Title: Protein abundance in human coronary artery endothelial cells cultured at 20% oxygen (1 to 281 of 4788)

Primary endothelial cells isolated from human coronary arteries were grown for seven days under ambient (20%) oxygen, the usual normoxic condition of cell culture. The cells were then lysed together with the extracellular matrix they had laid down, so the material is a whole-culture lysate rather than purified cells or matrix. All cultures derive from a single commercial donor.

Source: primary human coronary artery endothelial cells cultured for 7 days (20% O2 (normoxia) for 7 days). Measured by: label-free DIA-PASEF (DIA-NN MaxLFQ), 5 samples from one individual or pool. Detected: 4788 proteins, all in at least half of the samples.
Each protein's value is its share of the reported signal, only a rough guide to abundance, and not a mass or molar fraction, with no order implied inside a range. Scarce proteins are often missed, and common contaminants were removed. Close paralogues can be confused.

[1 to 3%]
* ACTB/ACTG1 (Actin, cytoplasmic 1)
* GAPDH (Glyceraldehyde-3-phosphate dehydrogenase)
* H2BC12/H2BC12L/H2BC5/… (Histone H2B type 1-K)
* H3C1/H3-3A/H3-7/… (Histone H3.1)
* H4C1 (Histone H4)
* PPIA (Peptidyl-prolyl cis-trans isomerase A)
* TUBA1C (Tubulin alpha-1C chain)
* VIM (Vimentin)

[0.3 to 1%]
* ACTG1 (Actin, cytoplasmic 2)
* ANXA2 (Annexin A2)
* CFL1 (Cofilin-1)
* EEF1A1 (Elongation factor 1-alpha 1)
* EEF2 (Elongation factor 2)
* ENO1 (Alpha-enolase)
* FKBP1A (Peptidyl-prolyl cis-trans isomerase FKBP1A)
* H2AC21 (Histone H2A type 2-B)
* H2AC4/H2AC20/H2AC18/… (Histone H2A type 1-B/E)
* HSPA5 (Endoplasmic reticulum chaperone BiP)
* HSPA8 (Heat shock cognate 71 kDa protein)
* HSPB1 (Heat shock protein beta-1)
* LDHA (L-lactate dehydrogenase A chain)
* LGALS1 (Galectin-1)
* MYH9 (Myosin-9)
* PFN1 (Profilin-1)
* PKM (Pyruvate kinase PKM)
* RPS27A/UBA52 (Ubiquitin-ribosomal protein eS31 fusion protein)
* RPS8 (Small ribosomal subunit protein eS8)
* S100A6 (Protein S100-A6)
* TKT (Transketolase)
* TRAP1 (Heat shock protein 75 kDa, mitochondrial)
* TUBA3E/TUBA1C (Tubulin alpha-3E chain)
* TUBB (Tubulin beta chain)

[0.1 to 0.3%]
* ACTBL2 (Beta-actin-like protein 2)
* AHNAK (Neuroblast differentiation-associated protein AHNAK)
* AKR1B1 (Aldo-keto reductase family 1 member B1)
* ALDOA (Fructose-bisphosphate aldolase A)
* ANXA1 (Annexin A1)
* ANXA5 (Annexin A5)
* APEX1 (DNA repair nuclease/redox regulator APEX1)
* ATP5F1A (ATP synthase F(1) complex subunit alpha, mitochondrial)
* ATP5F1B (ATP synthase F(1) complex subunit beta, mitochondrial)
* CALR (Calreticulin)
* CAP1 (Adenylyl cyclase-associated protein 1)
* CAV1 (Caveolin-1)
* CAVIN1 (Caveolae-associated protein 1)
* CCT8 (T-complex protein 1 subunit theta)
* CD59 (CD59 glycoprotein)
* CDC42 (Cell division control protein 42 homolog)
* CLIC1 (Chloride intracellular channel protein 1)
* CLTC (Clathrin heavy chain 1)
* CS (Citrate synthase, mitochondrial)
* CTSB (Cathepsin B)
* EEF1B2 (Elongation factor 1-beta)
* EEF1D (Elongation factor 1-delta)
* EEF1G (Elongation factor 1-gamma)
* EIF5A (Eukaryotic translation initiation factor 5A-1)
* FABP5 (Fatty acid-binding protein 5)
* FLNA (Filamin-A)
* FLNB (Filamin-B)
* FN1 (Fibronectin)
* FSCN1 (Fascin)
* GNA13 (Guanine nucleotide-binding protein subunit alpha-13)
* GPI (Glucose-6-phosphate isomerase)
* GSTO1 (Glutathione S-transferase omega-1)
* GSTP1 (Glutathione S-transferase P)
* H1-4/H1-3/H1-2 (Histone H1.4)
* H1-5 (Histone H1.5)
* HINT1 (Adenosine 5'-monophosphoramidase HINT1)
* HMGA1 (High mobility group protein HMG-I/HMG-Y)
* HNRNPA1 (Heterogeneous nuclear ribonucleoprotein A1)
* HNRNPA2B1 (Heterogeneous nuclear ribonucleoproteins A2/B1)
* HNRNPC (Heterogeneous nuclear ribonucleoproteins C1/C2)
* HNRNPK (Heterogeneous nuclear ribonucleoprotein K)
* HNRNPM (Heterogeneous nuclear ribonucleoprotein M)
* HNRNPU (Heterogeneous nuclear ribonucleoprotein U)
* HSP90AB1 (Heat shock protein HSP 90-beta)
* HSP90B1 (Endoplasmin)
* HSPA9 (Stress-70 protein, mitochondrial)
* HSPD1 (60 kDa heat shock protein, mitochondrial)
* HSPE1 (10 kDa heat shock protein, mitochondrial)
* HSPG2 (Basement membrane-specific heparan sulfate proteoglycan core protein)
* LDHB (L-lactate dehydrogenase B chain)
* LMNA (Prelamin-A/C)
* MCAM (Cell surface glycoprotein MUC18)
* MDH2 (Malate dehydrogenase, mitochondrial)
* MIF (Macrophage migration inhibitory factor)
* MSN (Moesin)
* MYDGF (Myeloid-derived growth factor)
* MYL12B/MYL12A/MYL9 (Myosin regulatory light chain 12B)
* MYL6 (Myosin light polypeptide 6)
* NAP1L1 (Nucleosome assembly protein 1-like 1)
* NCL (Nucleolin)
* NME2 (Nucleoside diphosphate kinase B)
* NPM1 (Nucleophosmin)
* NQO1 (NAD(P)H dehydrogenase [quinone] 1)
* P4HB (Protein disulfide-isomerase)
* PARK7 (Parkinson disease protein 7)
* PCBP1 (Poly(rC)-binding protein 1)
* PDIA3 (Protein disulfide-isomerase A3)
* PDIA6 (Protein disulfide-isomerase A6)
* PDLIM1 (PDZ and LIM domain protein 1)
* PECAM1 (Platelet endothelial cell adhesion molecule)
* PGAM1 (Phosphoglycerate mutase 1)
* PGD (6-phosphogluconate dehydrogenase, decarboxylating)
* PGK1 (Phosphoglycerate kinase 1)
* PHB1 (Prohibitin 1)
* PLS3 (Plastin-3)
* PPIB (Peptidyl-prolyl cis-trans isomerase B)
* PRDX1 (Peroxiredoxin-1)
* PRDX6 (Peroxiredoxin-6)
* PTGES3 (Prostaglandin E synthase 3)
* PTMA (Prothymosin alpha)
* RACK1 (Small ribosomal subunit protein RACK1)
* RAN (GTP-binding nuclear protein Ran)
* RCN1 (Reticulocalbin-1)
* RHOC/RHOA (Rho-related GTP-binding protein RhoC)
* RPL10 (Large ribosomal subunit protein uL16)
* RPL10A (Large ribosomal subunit protein uL1)
* RPL12 (Large ribosomal subunit protein uL11)
* RPL13 (Large ribosomal subunit protein eL13)
* RPL13A (Large ribosomal subunit protein uL13)
* RPL18 (Large ribosomal subunit protein eL18)
* RPL22 (Large ribosomal subunit protein eL22)
* RPL23 (Large ribosomal subunit protein uL14)
* RPL23A (Large ribosomal subunit protein uL23)
* RPL26/RPL26L1 (Large ribosomal subunit protein uL24)
* RPL27 (Large ribosomal subunit protein eL27)
* RPL30 (Large ribosomal subunit protein eL30)
* RPL31 (Large ribosomal subunit protein eL31)
* RPL34 (Large ribosomal subunit protein eL34)
* RPL35 (Large ribosomal subunit protein uL29)
* RPL35A (Large ribosomal subunit protein eL33)
* RPL4 (Large ribosomal subunit protein uL4)
* RPL6 (Large ribosomal subunit protein eL6)
* RPL7 (Large ribosomal subunit protein uL30)
* RPL8 (Large ribosomal subunit protein uL2)
* RPLP0 (Large ribosomal subunit protein uL10)
* RPLP1 (Large ribosomal subunit protein P1)
* RPS10 (Small ribosomal subunit protein eS10)
* RPS11 (Small ribosomal subunit protein uS17)
* RPS13 (Small ribosomal subunit protein uS15)
* RPS14 (Small ribosomal subunit protein uS11)
* RPS15A (Small ribosomal subunit protein uS8)
* RPS16 (Small ribosomal subunit protein uS9)
* RPS18 (Small ribosomal subunit protein uS13)
* RPS2 (Small ribosomal subunit protein uS5)
* RPS20 (Small ribosomal subunit protein uS10)
* RPS21 (Small ribosomal subunit protein eS21)
* RPS23 (Small ribosomal subunit protein uS12)
* RPS24 (Small ribosomal subunit protein eS24)
* RPS25 (Small ribosomal subunit protein eS25)
* RPS28 (Small ribosomal subunit protein eS28)
* RPS3 (Small ribosomal subunit protein uS3)
* RPS3A (Small ribosomal subunit protein eS1)
* RPS4Y1/RPS4X/RPS4Y2 (Small ribosomal subunit protein eS4, Y isoform 1)
* RPS6 (Small ribosomal subunit protein eS6)
* RPS7 (Small ribosomal subunit protein eS7)
* RPS9 (Small ribosomal subunit protein uS4)
* RPSA (Small ribosomal subunit protein uS2)
* RTN4 (Reticulon-4)
* S100A11 (Protein S100-A11)
* SERPINE1 (Plasminogen activator inhibitor 1)
* SH3BGRL3 (SH3 domain-binding glutamic acid-rich-like protein 3)
* SLC25A3 (Solute carrier family 25 member 3)
* SLC25A5 (ADP/ATP translocase 2)
* TAGLN2 (Transgelin-2)
* TALDO1 (Transaldolase)
* TGM2 (Protein-glutamine gamma-glutamyltransferase 2)
* TLN1 (Talin-1)
* TMSB4X (Thymosin beta-4)
* TPI1 (Triosephosphate isomerase)
* TPM1 (Tropomyosin alpha-1 chain)
* TPM2/TPM4 (Tropomyosin beta chain)
* TPM3 (Tropomyosin alpha-3 chain)
* TPM4 (Tropomyosin alpha-4 chain)
* TUBA4A/TUBA1C (Tubulin alpha-4A chain)
* TUBB4A/TUBB/TUBB4B/… (Tubulin beta-4A chain)
* TUBB6 (Tubulin beta-6 chain)
* TXN (Thioredoxin)
* TXNDC5 (Thioredoxin domain-containing protein 5)
* TXNRD1 (Thioredoxin reductase 1, cytoplasmic)
* UCHL1 (Ubiquitin carboxyl-terminal hydrolase isozyme L1)
* VCP (Transitional endoplasmic reticulum ATPase)
* WDR1 (WD repeat-containing protein 1)
* YWHAE (14-3-3 protein epsilon)
* YWHAZ (14-3-3 protein zeta/delta)

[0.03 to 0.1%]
* ACTN1 (Alpha-actinin-1)
* ACTR2 (Actin-related protein 2)
* ANXA6 (Annexin A6)
* ARF3/ARF1 (ADP-ribosylation factor 3)
* ARF4 (ADP-ribosylation factor 4)
* ARHGDIA (Rho GDP-dissociation inhibitor 1)
* ARPC2 (Actin-related protein 2/3 complex subunit 2)
* ARPC3 (Actin-related protein 2/3 complex subunit 3)
* ARPC4 (Actin-related protein 2/3 complex subunit 4)
* CALM1/CALM2/CALM3 (Calmodulin-1)
* CALU (Calumenin)
* CANX (Calnexin)
* CAPNS1 (Calpain small subunit 1)
* CCT2 (T-complex protein 1 subunit beta)
* CCT3 (T-complex protein 1 subunit gamma)
* CCT4 (T-complex protein 1 subunit delta)
* CCT5 (T-complex protein 1 subunit epsilon)
* CCT6A (T-complex protein 1 subunit zeta)
* CDC37 (Hsp90 co-chaperone Cdc37)
* CKAP4 (Cytoskeleton-associated protein 4)
* CLIC4 (Chloride intracellular channel protein 4)
* COPZ1 (Coatomer subunit zeta-1)
* COX5B (Cytochrome c oxidase subunit 5B, mitochondrial)
* CRIP2 (Cysteine-rich protein 2)
* CTSD (Cathepsin D)
* CTTN (Src substrate cortactin)
* DBN1 (Drebrin)
* DPYSL2 (Dihydropyrimidinase-related protein 2)
* EIF4A1 (Eukaryotic initiation factor 4A-I)
* FDPS (Farnesyl pyrophosphate synthase)
* G3BP1 (Ras GTPase-activating protein-binding protein 1)
* G6PD (Glucose-6-phosphate 1-dehydrogenase)
* GANAB (Neutral alpha-glucosidase AB)
* GDI2 (Rab GDP dissociation inhibitor beta)
* GNAI2 (Guanine nucleotide-binding protein G(i) subunit alpha-2)
* H2AZ1/H2AZ2 (Histone H2A.Z)
* HNRNPD (Heterogeneous nuclear ribonucleoprotein D0)
* HNRNPH1 (Heterogeneous nuclear ribonucleoprotein H)
* HSP90AA1 (Heat shock protein HSP 90-alpha)
* ITGA5 (Integrin alpha-5)
* ITGB1 (Integrin beta-1)
* KRT18 (Keratin, type I cytoskeletal 18)
* MATR3 (Matrin-3)
* MGP (Matrix Gla protein)
* MT2A/MT1E/MT1X (Metallothionein-2)
* MVP (Major vault protein)
* NAMPT (Nicotinamide phosphoribosyltransferase)
* NES (Nestin)
* NONO (Non-POU domain-containing octamer-binding protein)
* PDIA4 (Protein disulfide-isomerase A4)
* PEBP1 (Phosphatidylethanolamine-binding protein 1)
* PLEC (Plectin)
* PNP (Purine nucleoside phosphorylase)
* PRDX2 (Peroxiredoxin-2)
* PSAP (Prosaposin)
* PSMA1 (Proteasome subunit alpha type-1)
* PTBP1 (Polypyrimidine tract-binding protein 1)
* RAB11A/RAB11B (Ras-related protein Rab-11A)
* RAC1 (Ras-related C3 botulinum toxin substrate 1)
* RAP1B/RAP1A (Ras-related protein Rap-1b)
* RNH1 (Ribonuclease inhibitor)
* RPL11 (Large ribosomal subunit protein uL5)
* RPL14 (Large ribosomal subunit protein eL14)
* RPL17 (Large ribosomal subunit protein uL22)
* RPL18A (Large ribosomal subunit protein eL20)
* RPL19 (Large ribosomal subunit protein eL19)
* RPL21 (Large ribosomal subunit protein eL21)
* RPL24 (Large ribosomal subunit protein eL24)
* RPL27A (Large ribosomal subunit protein uL15)
* RPL29 (Large ribosomal subunit protein eL29)
* RPL3 (Large ribosomal subunit protein uL3)
* RPL5 (Large ribosomal subunit protein uL18)
* RPL7A (Large ribosomal subunit protein eL8)
* RPLP2 (Large ribosomal subunit protein P2)
* RPN1 (Dolichyl-diphosphooligosaccharide--protein glycosyltransferase subunit 1)
* RPS17 (Small ribosomal subunit protein eS17)
* RPS19 (Small ribosomal subunit protein eS19)
* RPS26 (Small ribosomal subunit protein eS26)
* RPS5 (Small ribosomal subunit protein uS7)
* SERPINH1 (Serpin H1)
* SLC25A6 (ADP/ATP translocase 3)
* SNRPD1 (Small nuclear ribonucleoprotein Sm D1)
* SRI (Sorcin)
* SRSF2 (Serine/arginine-rich splicing factor 2)
* TUBAL3/TUBA4A/TUBA1C (Tubulin alpha chain-like 3)
* TUFM (Elongation factor Tu, mitochondrial)
* UBA1 (Ubiquitin-like modifier-activating enzyme 1)
* VCL (Vinculin)
* VDAC1 (Non-selective voltage-gated ion channel VDAC1)
* VDAC2 (Non-selective voltage-gated ion channel VDAC2)
* VWF (von Willebrand factor)
* XPNPEP3 (Xaa-Pro aminopeptidase 3)
* XRCC5 (X-ray repair cross-complementing protein 5)
* YWHAB (14-3-3 protein beta/alpha)
* YWHAG (14-3-3 protein gamma)

The most abundant proteins are those typical of cultured cells: cytoskeletal actin, tubulin and vimentin, histones, glycolytic enzymes such as GAPDH, enolase and lactate dehydrogenase A, and chaperones. Galectin-1 and S100-A6 rank high, and endothelial markers such as the endothelial cell-selective adhesion molecule ESAM are detected at lower levels.